CELE_Y37E3.17 Dimethylglycine dehydrogenase, mitochondrial in Caenorhabditis elegans [H2L0N9]

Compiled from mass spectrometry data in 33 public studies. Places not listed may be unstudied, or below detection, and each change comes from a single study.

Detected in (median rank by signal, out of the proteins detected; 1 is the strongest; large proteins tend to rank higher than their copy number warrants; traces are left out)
• larva	rank 210 of 3300 (1 study)
• dauer larva	rank 200 of 3100 (1 study)
• whole animal	rank 290 of 4700 (4 studies, 53 to 330)
• young adult	rank 250 of 3000 (4 studies, 160 to 590)
• whole organism	rank 360 of 4100 (6 studies, 240 to 610)
• L4 larva	rank 280 of 1700 (1 study)
• intestine	rank 320 of 2100 (1 study)
• gonad	rank 350 of 2500 (1 study)
• whole body	rank 370 of 1800 (9 studies, middle half 190 to 530)
• whole worm	rank 360 of 1400 (1 study)
• germline	rank 270 of 720 (1 study)
• embryo	rank 460 of 1900 (1 study)
• whole body (Caenorhabditis elegans with Salmonella enterica)	rank 200 of 320 (1 study)
• adult worm	rank 640 of 2100 (1 study)

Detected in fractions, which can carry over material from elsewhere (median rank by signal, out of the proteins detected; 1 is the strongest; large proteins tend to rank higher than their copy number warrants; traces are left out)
• whole-animal lysate, insoluble fraction	rank 55 of 2700 (1 study)
• whole-animal lysate, soluble fraction	rank 180 of 4000 (1 study)
• whole animal, insoluble fraction	rank 190 of 3900 (1 study)
• whole animal, polysomes	rank 600 of 2900 (1 study)

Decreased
• day 6 vs day 0, wild type [insoluble protein aggregates from Caenorhabditis elegans]: 1.7-fold (n=3)
• daf-2(e1370) vs wild type, both at day 15 of adulthood [whole adult C. elegans worms]: 1.5-fold (n=4)

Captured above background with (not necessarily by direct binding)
• TurboID::NPP-14 pull-down vs TurboID::PIE-1 3'UTR control [TurboID proximity-labelling pull-downs from adult Caenorhabditis elegans]: 2.2-fold (n=3)

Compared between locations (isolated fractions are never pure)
• gonad vs intestine, tissue pooled from five worms [Caenorhabditis elegans]: 2-fold lower (n=4)
• gonad vs intestine [Caenorhabditis elegans]: 2-fold lower (n=3)